TG 22:2_36:6

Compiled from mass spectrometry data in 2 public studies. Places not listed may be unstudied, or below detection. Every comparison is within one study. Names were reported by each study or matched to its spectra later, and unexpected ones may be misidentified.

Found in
- liver (Mus musculus); 1 study
- liver tumor (Mus musculus); 1 study

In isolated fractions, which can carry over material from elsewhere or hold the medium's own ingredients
- SH-SY5Y cells, endolysosomes (Homo sapiens); 1 study

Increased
- high fat diet vs control diet, both PBS injected, in liver of adult male C57BL/6N mice: 4.4x (n=4)